Mmtag2 (Multiple myeloma tumor-associated protein 2 homolog) in Rattus norvegicus [Q5M9I6]

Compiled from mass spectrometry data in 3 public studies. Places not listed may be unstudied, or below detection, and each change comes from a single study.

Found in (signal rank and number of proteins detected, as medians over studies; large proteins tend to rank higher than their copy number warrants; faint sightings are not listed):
  heart primordium; #2700 of 7200 (1 study)
  INS-1 832/13 cells; #1900 of 3200 (1 study)
  INS-1E cells; #4200 of 10000 (1 study)
  primitive heart tube; #3600 of 7100 (1 study)

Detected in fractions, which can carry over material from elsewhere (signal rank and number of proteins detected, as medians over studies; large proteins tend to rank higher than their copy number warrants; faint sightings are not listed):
  INS-1E cells, nucleus; #1300 of 9300 (1 study)

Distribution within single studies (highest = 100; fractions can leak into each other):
  fractions of INS-1E cells: nucleus 100, membranes 17, whole 13, cytoplasm 2

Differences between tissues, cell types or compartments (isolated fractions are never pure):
  cytoplasm vs total lysate — Rattus norvegicus INS-1E cells — 9.5-fold lower (n=3)
  nucleus vs total lysate — Rattus norvegicus INS-1E cells — 7.3-fold higher (n=3)